**Zea mays LOC100283475 (Peptidyl-prolyl cis-trans isomerase)**

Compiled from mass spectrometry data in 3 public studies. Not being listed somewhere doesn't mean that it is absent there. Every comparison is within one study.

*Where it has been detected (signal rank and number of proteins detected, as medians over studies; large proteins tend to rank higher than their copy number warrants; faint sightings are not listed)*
- root	#400 of 1200 (3 studies, 300 to 560)
- leaf	#490 of 1400 (2 studies, 330 to 640)

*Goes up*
- leaves of popcorn inbred line P2 (high nitrogen use efficiency) at V6 stage | low nitrogen (10% N) vs high nitrogen (100% N) | 2-fold (n=3)
- leaves of popcorn maize seedlings of the osmotic-tolerant inbred line 1824-2 | PEG osmotic stress vs control in tolerant line | 2.2-fold (n=3)
- leaves of popcorn maize seedlings of the osmotic-sensitive inbred line 1877-3 | PEG osmotic stress vs control in sensitive line | 3.4-fold (n=3)